## 7-alpha-hydroxycholest-4-en-3-one 12-alpha-hydroxylase (cyp8b1.1), Danio rerio [Q6AZW0]

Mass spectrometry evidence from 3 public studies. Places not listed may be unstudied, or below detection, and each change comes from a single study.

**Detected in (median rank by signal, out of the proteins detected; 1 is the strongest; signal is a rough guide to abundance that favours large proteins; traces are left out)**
- liver	rank 560 of 5200 (1 study)
- gastrointestinal tract	rank 880 of 1700 (1 study)
- embryo	rank 4300 of 7700 (1 study)